Protein abundance in non-embryogenic callus of Criollo avocado (Persea americana) [1-320 of 1280]

These callus cultures of the Criollo avocado were started from immature zygotic embryos. They were kept in darkness on Murashige and Skoog medium with sucrose and the synthetic auxin picloram, then lost the ability to form somatic embryos after repeated subculture. Such non-embryogenic lines are the usual reference for studying what makes a plant culture competent to regenerate embryos.

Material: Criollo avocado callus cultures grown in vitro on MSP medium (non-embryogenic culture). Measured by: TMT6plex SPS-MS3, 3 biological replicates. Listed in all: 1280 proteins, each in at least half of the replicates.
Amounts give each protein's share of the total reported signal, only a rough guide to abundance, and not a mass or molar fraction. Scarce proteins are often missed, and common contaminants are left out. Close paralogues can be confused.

- DryUN02589 phosphoglycerate kinase — 14000 ppm
- hassUN009629 Enolase — 12000 ppm
- DryUN01129 heat shock cognate protein 70-1 — 10000 ppm
- drymUN019539 cinnamyl alcohol dehydrogenase 9 — 9000 ppm
- DryUN02111 heat shock protein 81-2 — 8700 ppm
- PA10000097_Hass glyceraldehyde-3-phosphate dehydrogenase C2 — 8500 ppm
- UN003045_Accession02 sucrose synthase 4 — 7800 ppm
- UN04259_Drymifolia ATP synthase alpha/beta family protein — 6600 ppm
- AnLuUN047121 GroES-like zinc-binding alcohol dehydrogenase family protein — 6200 ppm
- PA10000528_Hass chaperonin-60alpha — 6100 ppm
- drymUN017643 ADP/ATP carrier 2 — 6100 ppm
- DryUN23275 ADP-ribosylation factor A1F — 6000 ppm
- UN022337_Accession01 2-oxoglutarate (2OG) and Fe(II)-dependent oxygenase superfamily protein — 5800 ppm
- TolUN003313 multifunctional protein 2 — 5700 ppm
- FuEuUN017258 pfkB-like carbohydrate kinase family protein — 5300 ppm
- drymUN021231 Cyclophilin-like peptidyl-prolyl cis-trans isomerase family protein — 5300 ppm
- SusUN010390 Translation elongation factor EF1B, gamma chain — 5000 ppm
- drymUN007804 ketol-acid reductoisomerase — 4800 ppm
- hassUN011921 UDP-glucose pyrophosphorylase 2 — 4800 ppm
- AnLuUN029891 stress-inducible protein, putative — 4700 ppm
- TolUN006892 UDP-glucose 6-dehydrogenase family protein — 4700 ppm
- AnLuUN026192 heat shock protein 60 — 4700 ppm
- hassUN012272 Pyruvate kinase family protein — 4600 ppm
- hassUN007713 TCP-1/cpn60 chaperonin family protein — 4600 ppm
- TolUN012678 tubulin beta-9 chain — 4400 ppm
- AnLuUN047960 Chitinase family protein — 4400 ppm
- hassUN019008 thioredoxin family protein — 4300 ppm
- PA10001224_Hass chloroplast heat shock protein 70-2 — 4300 ppm
- TolUN015949 alkenal reductase — 4200 ppm
- AnLuUN041965 cytosolic NADP+-dependent isocitrate dehydrogenase — 4200 ppm
- DryUN12780 glyoxalase I homolog — 4000 ppm
- PA10004254 alpha-xylosidase 1 — 4000 ppm
- AnLuUN047821 actin-11 — 3900 ppm
- drymUN006842 Phosphoglycerate mutase, 2,3-bisphosphoglycerate-independent — 3800 ppm
- DryUN03047 Phosphofructokinase family protein — 3700 ppm
- DryUN06937 aspartate aminotransferase 3 — 3700 ppm
- drymUN028589 thioredoxin H-type 1 — 3600 ppm
- DryUN09346 Aldolase superfamily protein — 3500 ppm
- hassUN017384 reversibly glycosylated polypeptide 3 — 3500 ppm
- FuEuUN018457 histone deacetylase 3 — 3500 ppm
- TolUN006681 Heat shock protein 70 (Hsp 70) family protein — 3400 ppm
- DryUN07469 Aldolase-type TIM barrel family protein — 3400 ppm
- AnLuUN023663 PDI-like 1-1 — 3400 ppm
- FuEuUN006286 mitochondrial HSO70 2 — 3300 ppm
- hassUN043900 thioredoxin-dependent peroxidase 2 — 3300 ppm
- TolUN007456 Phosphoglucomutase/phosphomannomutase family protein — 3300 ppm
- TolUN023943 Glutathione S-transferase, C-terminal-like — 3300 ppm
- UN16015_Drymifolia receptor for activated C kinase 1B — 3300 ppm
- FuEuUN015685 S-adenosyl-L-homocysteine hydrolase — 3300 ppm
- AnLuUN009900 Prolyl oligopeptidase family protein — 3300 ppm
- UN04030_Drymifolia D-3-phosphoglycerate dehydrogenase — 3200 ppm
- DryUN00080 phosphoenolpyruvate carboxylase 3 — 3200 ppm
- DryUN00026 Ribosomal protein S5/Elongation factor G/III/V family protein — 3100 ppm
- AnLuUN021329 — 3100 ppm
- TolUN004099 alanine:glyoxylate aminotransferase 2 — 3100 ppm
- drymUN006543 Enoyl-CoA hydratase/isomerase family — 3100 ppm
- AnLuUN010792 ATP synthase subunit 1 — 3100 ppm
- TolUN207450 Histone superfamily protein — 3100 ppm
- drymUN022961 annexin 8 — 3000 ppm
- DryUN06226 GTP binding Elongation factor Tu family protein — 2900 ppm
- AnLuUN001060 Clathrin, heavy chain — 2900 ppm
- drymUN002967 26S proteasome regulatory subunit S2 1A — 2900 ppm
- UN000872_Accession01 Inorganic H pyrophosphatase family protein — 2900 ppm
- DryUN20572 Glutathione S-transferase, C-terminal-like — 2800 ppm
- DryUN14576 fibrillarin 1 — 2800 ppm
- hassUN012697 triosephosphate isomerase — 2800 ppm
- UN026656_Accession01 prohibitin 4 — 2800 ppm
- DryUN12788 Ribosomal protein L30/L7 family protein — 2700 ppm
- DryUN26814 Histone superfamily protein — 2700 ppm
- drymUN021980 NAD(P)-linked oxidoreductase superfamily protein — 2600 ppm
- AnLuUN001843 6-phosphogluconate dehydrogenase family protein — 2600 ppm
- hassUN028552 20S proteasome subunit PAA2 — 2600 ppm
- AnLuUN081428 MLP-like protein 423 — 2600 ppm
- UN21061_Drymifolia ascorbate peroxidase 1 — 2500 ppm
- SusUN018282 cystatin B — 2500 ppm
- UN020991_Accession02 GDSL-like Lipase/Acylhydrolase superfamily protein — 2500 ppm
- FuEuUN003564 translation initiation factor 3B1 — 2500 ppm
- AnLuUN027952 Pyruvate kinase family protein — 2500 ppm
- hassUN023219 Lactate/malate dehydrogenase family protein — 2500 ppm
- UN042178_Accession01 translationally controlled tumor protein — 2400 ppm
- DryUN03366 RNA-binding (RRM/RBD/RNP motifs) family protein — 2400 ppm
- TolUN003432 cell division cycle 48 — 2400 ppm
- hassUN011222 general regulatory factor 9 — 2400 ppm
- PA10000091_Hass Tubulin/FtsZ family protein — 2400 ppm
- AnLuUN089458 20S proteasome alpha subunit E2 — 2400 ppm
- DryUN11228 basic chitinase — 2400 ppm
- PA10000889_Hass RAB GDP dissociation inhibitor 2 — 2300 ppm
- UN001506_Accession01 heat shock protein 91 — 2300 ppm
- FuEuUN000357 FUNCTIONS IN: molecular_function unknown — 2300 ppm
- AnLuUN018056 sulfite reductase — 2300 ppm
- SusUN047307 glycosylphosphatidylinositol-anchored lipid protein transfer 1 — 2300 ppm
- UN001321_Accession02 ubiquitin activating enzyme 2 — 2300 ppm
- UN015277_Accession02 Proteasome component (PCI) domain protein — 2300 ppm
- PA10001350_Hass ADP/ATP carrier 3 — 2300 ppm
- DryUN08439 metallopeptidase M24 family protein — 2300 ppm
- PA10005431_Hass Peroxidase superfamily protein — 2200 ppm
- DryUN36615 cyclophilin 5 — 2200 ppm
- AnLuUN021915 Class II aaRS and biotin synthetases superfamily protein — 2200 ppm
- DryUN08901 nucleosome assembly protein 1 — 2200 ppm
- TolUN013883 alcohol dehydrogenase 1 — 2200 ppm
- AnLuUN035175 NAD(P)-binding Rossmann-fold superfamily protein — 2200 ppm
- PA10000809 general regulatory factor 8 — 2200 ppm
- drymUN004723 glycyl-tRNA synthetase / glycine--tRNA ligase — 2200 ppm
- hassUN039370 Ribosomal protein L14 — 2200 ppm
- drymUN029599 Lactoylglutathione lyase / glyoxalase I family protein — 2200 ppm
- SusUN049766 Pollen Ole e 1 allergen and extensin family protein — 2100 ppm
- PA10037341 hemoglobin 1 — 2100 ppm
- AnLuUN033527 acetyl Co-enzyme a carboxylase biotin carboxylase subunit — 2100 ppm
- hassUN016115 dehydroascorbate reductase 2 — 2100 ppm
- AnLuUN046429 phosphate transporter 3 — 2100 ppm
- drymUN000651 Coatomer, alpha subunit — 2100 ppm
- DryUN00706 — 2000 ppm
- SusUN005768 Phosphoglycerate kinase family protein — 2000 ppm
- drymUN019774 R-protein L3 B — 2000 ppm
- AnLuUN078945 glutathione S-transferase tau 7 — 2000 ppm
- hassUN046855 ribosomal protein 5B — 2000 ppm
- FuEuUN003328 nucleolin like 1 — 2000 ppm
- DryUN11699 NAD(P)-binding Rossmann-fold superfamily protein — 2000 ppm
- drymUN001358 Peptidase M1 family protein — 2000 ppm
- AnLuUN071696 Ribosomal protein L6 family protein — 2000 ppm
- drymUN001508 valyl-tRNA synthetase / valine--tRNA ligase (VALRS) — 2000 ppm
- DryUN05865 serine hydroxymethyltransferase 4 — 1900 ppm
- FuEuUN015179 HXXXD-type acyl-transferase family protein — 1900 ppm
- UN024855_Accession01 Ribosomal protein S3Ae — 1900 ppm
- UN06068_Drymifolia purin-rich alpha 1 — 1900 ppm
- drymUN027853 Ribosomal protein L6 family — 1900 ppm
- AnLuUN017099 Granulin repeat cysteine protease family protein — 1900 ppm
- FuEuUN003576 coatomer gamma-2 subunit, putative / gamma-2 coat protein, putative / gamma-2 COP, putative — 1900 ppm
- AnLuUN038095 alanine aminotransferas — 1900 ppm
- DryUN29820 endoribonuclease L-PSP family protein — 1900 ppm
- FuEuUN017370 Ribosomal protein L10 family protein — 1900 ppm
- PA10002543 TUDOR-SN protein 1 — 1800 ppm
- DryUN36908 — 1800 ppm
- AnLuUN072812 glutathione S-transferase TAU 8 — 1800 ppm
- DryUN28956 FK506-binding protein 15 kD-1 — 1800 ppm
- PA10031222 PYRIMIDINE B — 1800 ppm
- DryUN07609 regulatory particle AAA-ATPase 2A — 1800 ppm
- TolUN008826 AAA-type ATPase family protein — 1800 ppm
- SusUN028358 pfkB-like carbohydrate kinase family protein — 1800 ppm
- PA10000481 calnexin 1 — 1800 ppm
- hassUN016720 RNA-binding (RRM/RBD/RNP motifs) family protein — 1800 ppm
- DryUN46395 Ribosomal protein S5 family protein — 1800 ppm
- drymUN007013 phosphoenolpyruvate carboxykinase 1 — 1800 ppm
- PA10000828 monodehydroascorbate reductase 1 — 1800 ppm
- drymUN008550 T-complex protein 1 alpha subunit — 1800 ppm
- UN017360_Accession02 regulatory particle triple-A 1A — 1700 ppm
- DryUN19601 Ribosomal protein S3 family protein — 1700 ppm
- AnLuUN035481 6-phosphogluconate dehydrogenase family protein — 1700 ppm
- UN01374_Drymifolia Chaperone protein htpG family protein — 1700 ppm
- FuEuUN015093 GroES-like zinc-binding dehydrogenase family protein — 1700 ppm
- AnLuUN068019 regulatory particle non-ATPase 12A — 1700 ppm
- hassUN000798 aconitase 1 — 1700 ppm
- UN024678_Accession02 ATP synthase D chain, mitochondrial — 1700 ppm
- UN00395_Drymifolia NOP56-like pre RNA processing ribonucleoprotein — 1700 ppm
- DryUN01821 Threonyl-tRNA synthetase — 1700 ppm
- AnLuUN025132 40s ribosomal protein SA B — 1700 ppm
- AnLuUN027485 Eukaryotic aspartyl protease family protein — 1700 ppm
- PA10001197_Hass secretion-associated RAS super family 2 — 1700 ppm
- AnLuUN056113 O-acetylserine (thiol) lyase (OAS-TL) isoform A1 — 1600 ppm
- FuEuUN023031 proteasome subunit PAB1 — 1600 ppm
- drymUN009258 Class II aminoacyl-tRNA and biotin synthetases superfamily protein — 1600 ppm
- AnLuUN068047 triosephosphate isomerase — 1600 ppm
- DryUN07356 26S proteasome AAA-ATPase subunit RPT5B — 1600 ppm
- SusUN011704 Aldolase-type TIM barrel family protein — 1600 ppm
- TolUN010227 xylose isomerase family protein — 1600 ppm
- AnLuUN023043 importin alpha isoform 1 — 1600 ppm
- AnLuUN030696 SKU5 similar 5 — 1600 ppm
- FuEuUN002104 CLPC homologue 1 — 1600 ppm
- drymUN005298 peptidase M1 family protein — 1600 ppm
- AnLuUN010825 aspartate kinase-homoserine dehydrogenase i — 1500 ppm
- drymUN014545 ribosomal protein L5 B — 1500 ppm
- DryUN05325 ATPase, V1 complex, subunit B protein — 1500 ppm
- UN000425_Accession01 Adaptin family protein — 1500 ppm
- FuEuUN004577 phosphoglucose isomerase 1 — 1500 ppm
- AnLuUN046016 Ribosomal protein L4/L1 family — 1500 ppm
- hassUN002351 Alanyl-tRNA synthetase — 1500 ppm
- UN018934_Accession02 Thioredoxin superfamily protein — 1500 ppm
- DryUN06588 DEAD/DEAH box RNA helicase family protein — 1500 ppm
- UN022824_Accession02 proteasome alpha subunit D2 — 1500 ppm
- TolUN027150 Small nuclear ribonucleoprotein family protein — 1500 ppm
- drymUN015521 PDI-like 2-2 — 1500 ppm
- AnLuUN025500 2-isopropylmalate synthase 1 — 1500 ppm
- AnLuUN083612 Ribosomal protein L11 family protein — 1500 ppm
- UN003431_Accession01 AAA-type ATPase family protein — 1500 ppm
- TolUN001945 MA3 domain-containing protein — 1500 ppm
- TolUN007635 GTP binding — 1500 ppm
- PA10006161 voltage dependent anion channel 2 — 1500 ppm
- SusUN007392 26S proteasome regulatory subunit, putative (RPN5) — 1500 ppm
- DryUN14030 polygalacturonase inhibiting protein 1 — 1500 ppm
- TolUN003085 Transketolase — 1500 ppm
- drymUN015515 calreticulin 1b — 1500 ppm
- AnLuUN063369 Ribosomal protein S24e family protein — 1500 ppm
- PA10005466_Hass clathrin adaptor complexes medium subunit family protein — 1500 ppm
- PA10002634_Hass Glyoxalase/Bleomycin resistance protein/Dioxygenase superfamily protein — 1400 ppm
- PA10026273 chaperonin 10 — 1400 ppm
- drymUN011255 UDP-glucosyl transferase 73B5 — 1400 ppm
- drymUN025261 HSP20-like chaperones superfamily protein — 1400 ppm
- PA10001415 Late embryogenesis abundant protein, group 2 — 1400 ppm
- AnLuUN049335 gamma carbonic anhydrase 1 — 1400 ppm
- AnLuUN033037 TCP-1/cpn60 chaperonin family protein — 1400 ppm
- PA10003450 P-loop containing nucleoside triphosphate hydrolases superfamily protein — 1400 ppm
- DryUN17212 KH domain-containing protein / zinc finger (CCCH type) family protein — 1400 ppm
- AnLuUN083999 Nascent polypeptide-associated complex (NAC), alpha subunit family protein — 1400 ppm
- AnLuUN066606 20S proteasome beta subunit G1 — 1400 ppm
- PA10003229 RNA-binding (RRM/RBD/RNP motifs) family protein — 1400 ppm
- UN20527_Drymifolia HSP20-like chaperones superfamily protein — 1400 ppm
- hassUN011252 FUNCTIONS IN: molecular_function unknown — 1400 ppm
- DryUN06816 Pyridoxal phosphate (PLP)-dependent transferases superfamily protein — 1400 ppm
- hassUN010774 Class II aminoacyl-tRNA and biotin synthetases superfamily protein — 1400 ppm
- AnLuUN015235 HEAT SHOCK PROTEIN 89.1 — 1400 ppm
- AnLuUN045150 D-aminoacyl-tRNA deacylases — 1400 ppm
- AnLuUN010958 UBP1-associated protein 2A — 1300 ppm
- UN018029_Accession01 Co-chaperone GrpE family protein — 1300 ppm
- drymUN010676 — 1300 ppm
- AnLuUN075258 Ribosomal protein S8e family protein — 1300 ppm
- AnLuUN089289 Ribosomal protein L22p/L17e family protein — 1300 ppm
- PA10003863_Hass RAN binding protein 1 — 1300 ppm
- AnLuUN051175 Aldolase-type TIM barrel family protein — 1300 ppm
- drymUN021046 ferritin 4 — 1300 ppm
- TolUN040208 ribosomal protein S13A — 1300 ppm
- drymUN002040 S-adenosyl-L-methionine-dependent methyltransferases superfamily protein — 1300 ppm
- PA10002345_Hass copper/zinc superoxide dismutase 1 — 1300 ppm
- AnLuUN018098 Plant mitochondrial ATPase, F0 complex, subunit 8 protein — 1300 ppm
- DryUN33071 Nucleoside diphosphate kinase family protein — 1300 ppm
- DryUN49396 homolog of anti-oxidant 1 — 1300 ppm
- AnLuUN074152 copper ion binding — 1300 ppm
- DryUN13993 general regulatory factor 7 — 1300 ppm
- drymUN013833 adenylosuccinate synthase — 1300 ppm
- FuEuUN006768 transmembrane nine 1 — 1300 ppm
- DryUN24255 E3 ubiquitin ligase SCF complex subunit SKP1/ASK1 family protein — 1300 ppm
- AnLuUN011229 Zincin-like metalloproteases family protein — 1300 ppm
- DryUN37781 S18 ribosomal protein — 1300 ppm
- drymUN008579 TCP-1/cpn60 chaperonin family protein — 1200 ppm
- FuEuUN008887 cytochrome P450, family 98, subfamily A, polypeptide 3 — 1200 ppm
- drymUN005473 phosphoglucosamine mutase family protein — 1200 ppm
- AnLuUN053760 ribosomal protein L24 — 1200 ppm
- TolUN029420 20S proteasome alpha subunit C1 — 1200 ppm
- AnLuUN070643 cytochrome c-2 — 1200 ppm
- PA10008749_Hass Stabilizer of iron transporter SufD / Polynucleotidyl transferase — 1200 ppm
- TolUN006049 TCP-1/cpn60 chaperonin family protein — 1200 ppm
- AnLuUN032243 HSP70-interacting protein 1 — 1200 ppm
- DryUN52468 Ribosomal L22e protein family — 1200 ppm
- drymUN007341 Ribophorin I — 1200 ppm
- DryUN18912 delta subunit of Mt ATP synthase — 1200 ppm
- AnLuUN036363 non-ATPase subunit 9 — 1200 ppm
- DryUN35706 Ribosomal protein S8 family protein — 1200 ppm
- hassUN021465 Hypoxanthine-guanine phosphoribosyltransferase — 1200 ppm
- PA10001685 ribosomal protein L18 — 1200 ppm
- SusUN016397 UDP-D-glucose/UDP-D-galactose 4-epimerase 5 — 1200 ppm
- PA10002800_Hass SEC14 cytosolic factor family protein / phosphoglyceride transfer family protein — 1200 ppm
- hassUN018880 dolichyl-diphosphooligosaccharide-protein glycosyltransferase 48kDa subunit family protein — 1200 ppm
- DryUN07275 S-adenosylmethionine synthetase 1 — 1200 ppm
- AnLuUN022696 10-formyltetrahydrofolate synthetase — 1200 ppm
- drymUN008318 selenium-binding protein 1 — 1200 ppm
- PA10007530_Hass Aluminium induced protein with YGL and LRDR motifs — 1100 ppm
- UN04071_Drymifolia catalase 2 — 1100 ppm
- SusUN020252 Aldolase-type TIM barrel family protein — 1100 ppm
- hassUN034304 N-acetyl-l-glutamate kinase — 1100 ppm
- drymUN014696 regulatory particle triple-A ATPase 6A — 1100 ppm
- DryUN29026 GroES-like family protein — 1100 ppm
- PA10014086_Hass GHMP kinase family protein — 1100 ppm
- drymUN009045 monodehydroascorbate reductase 6 — 1100 ppm
- drymUN022722 Phosphate-responsive 1 family protein — 1100 ppm
- FuEuUN023623 unknown protein — 1100 ppm
- DryUN31894 Ribosomal protein L7Ae/L30e/S12e/Gadd45 family protein — 1100 ppm
- DryUN30726 glutathione S-transferase TAU 20 — 1100 ppm
- DryUN22758 Ribosomal protein S4 (RPS4A) family protein — 1100 ppm
- DryUN08929 Proteasome component (PCI) domain protein — 1100 ppm
- hassUN018814 SPFH/Band 7/PHB domain-containing membrane-associated protein family — 1100 ppm
- DryUN00702 vacuolar proton ATPase A3 — 1100 ppm
- hassUN006008 dynamin-like protein — 1100 ppm
- DryUN01753 Endomembrane protein 70 protein family — 1100 ppm
- UN001000_Accession01 Coatomer, beta' subunit — 1100 ppm
- drymUN015418 Uncharacterised conserved protein (UCP030210) — 1100 ppm
- drymUN004107 acyl-CoA dehydrogenase-related — 1100 ppm
- hassUN023265 S-adenosyl-L-methionine-dependent methyltransferases superfamily protein — 1100 ppm
- TolUN006584 Pyruvate kinase family protein — 1100 ppm
- DryUN00144 tripeptidyl peptidase ii — 1100 ppm
- AnLuUN030769 Class I glutamine amidotransferase-like superfamily protein — 1100 ppm
- drymUN021084 GDSL-like Lipase/Acylhydrolase superfamily protein — 1000 ppm
- drymUN002237 PLAT/LH2 domain-containing lipoxygenase family protein — 1000 ppm
- SusUN011824 regulatory particle triple-A ATPase 3 — 1000 ppm
- DryUN05027 ornithine-delta-aminotransferase — 1000 ppm
- drymUN020763 oxidoreductase, zinc-binding dehydrogenase family protein — 1000 ppm
- DryUN47418 ubiquitin 11 — 1000 ppm
- UN15636_Drymifolia Calcium-dependent lipid-binding (CaLB domain) family protein — 1000 ppm
- drymUN029958 Nucleic acid-binding, OB-fold-like protein — 1000 ppm
- FuEuUN008007 TCP-1/cpn60 chaperonin family protein — 1000 ppm
- FuEuUN006236 aminopeptidase P1 — 1000 ppm
- drymUN006097 Glycosyl hydrolase family protein — 1000 ppm
- AnLuUN042184 seryl-tRNA synthetase / serine--tRNA ligase — 1000 ppm
- AnLuUN041788 GDP-D-mannose 3',5'-epimerase — 1000 ppm
- TolUN008442 pyruvate dehydrogenase E1 alpha — 1000 ppm
- DryUN06637 arginosuccinate synthase family — 1000 ppm
- DryUN08601 U2 small nuclear ribonucleoprotein A — 1000 ppm
- AnLuUN037278 Mitochondrial substrate carrier family protein — 1000 ppm
- SusUN006313 Pyridoxal phosphate (PLP)-dependent transferases superfamily protein — 1000 ppm
- TolUN026648 indole-3-butyric acid response 1 — 1000 ppm
- AnLuUN029095 TCP-1/cpn60 chaperonin family protein — 1000 ppm
- hassUN001507 dynamin-related protein 3A — 990 ppm
- AnLuUN023730 aldehyde dehydrogenase 7B4 — 990 ppm
- hassUN026773 ADP-ribosylation factor 3 — 980 ppm
- AnLuUN019384 Eukaryotic translation initiation factor 3 subunit 7 (eIF-3) — 980 ppm
- DryUN01418 DnaJ / Sec63 Brl domains-containing protein — 980 ppm
- AnLuUN006421 trehalose-phosphatase/synthase 7 — 980 ppm
- FuEuUN012060 La protein 1 — 980 ppm
- DryUN03610 enolase 1 — 980 ppm
- UN039879_Accession02 Ribosomal protein S5 domain 2-like superfamily protein — 980 ppm
- TolUN018560 EXORDIUM like 2 — 970 ppm
- PA10012797_Hass cullin-associated and neddylation dissociated — 970 ppm
- AnLuUN008448 Glycosyl hydrolases family 31 protein — 970 ppm
- TolUN006094 acyl-activating enzyme 7 — 970 ppm
- AnLuUN048811 general regulatory factor 12 — 960 ppm
- SusUN011009 mitochondrial lipoamide dehydrogenase 1 — 960 ppm
- PA10011242_Hass Glycosyl transferase, family 35 — 950 ppm
- TolUN034670 basic transcription factor 3 — 950 ppm
- AnLuUN052851 binding to TOMV RNA 1L (long form) — 950 ppm
- FuEuUN018825 Plant VAMP (vesicle-associated membrane protein) family protein — 950 ppm
- drymUN009400 ARM repeat superfamily protein — 950 ppm
- DryUN00547 aminopeptidase M1 — 930 ppm

Glycolytic enzymes rank near the top: phosphoglycerate kinase, enolase, glyceraldehyde-3-phosphate dehydrogenase, pyruvate kinase and aldolase. Heat shock cognate 70, HSP81 and chaperonin-60 sit beside them. Sucrose synthase and UDP-glucose pyrophosphorylase are also prominent, as expected for heterotrophic tissue fed on sucrose in the dark.